## Claudin (CLDN11), Macaca mulatta [I2CUP0]

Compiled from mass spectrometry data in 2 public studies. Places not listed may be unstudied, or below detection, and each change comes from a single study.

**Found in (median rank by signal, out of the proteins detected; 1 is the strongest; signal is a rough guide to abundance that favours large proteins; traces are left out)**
- dorsolateral prefrontal cortex	#410 of 1100 (1 study)
- hypothalamus	#1200 of 6100 (1 study)
- hippocampus	#2100 of 5800 (1 study)
- superior temporal gyrus	#2600 of 6000 (1 study)
- supramarginal gyrus	#2900 of 6200 (1 study)
- frontal pole	#3000 of 6000 (1 study)